## Pseudomonas aeruginosa pilZ Type 4 fimbrial biogenesis protein PilZ

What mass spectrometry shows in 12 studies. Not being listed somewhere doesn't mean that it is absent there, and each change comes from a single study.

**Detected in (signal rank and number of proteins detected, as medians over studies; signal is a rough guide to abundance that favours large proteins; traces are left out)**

  cultured cells (Pseudomonas aeruginosa with Pseudomonas phage phiKZ) | #1300 of 3300 (1 study)
  cultured cells | #1300 of 3100 (10 studies, middle half 1100 to 1800)
  intracellular in epithelial cells (Pseudomonas aeruginosa with Homo sapiens) | #2000 of 4200 (1 study)

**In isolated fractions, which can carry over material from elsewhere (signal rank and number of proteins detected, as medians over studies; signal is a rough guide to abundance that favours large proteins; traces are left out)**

  cultured cells, extracellular vesicles | #420 of 1800 (1 study)

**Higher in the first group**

  Pseudomonas aeruginosa cultured in LB medium to early stationary phase; oxaborole-resistant mutant 5 vs wild type: 2.2-fold (n=4)
  Pseudomonas aeruginosa cultured in LB medium to early stationary phase; oxaborole-resistant mutant 7 vs wild type: 2.3-fold (n=4)
  Pseudomonas aeruginosa cultured in LB medium to early stationary phase; oxaborole-resistant mutant 10 vs wild type: 2.1-fold (n=4)
  Pseudomonas aeruginosa cultured in LB medium to early stationary phase; oxaborole-resistant mutant 11 vs wild type: 2.4-fold (n=4)
  Pseudomonas aeruginosa UCBPP-PA14 cells in MOPS minimal medium; nutrient-replete growth vs 48 h nitrogen starvation: 1.8-fold (n=4)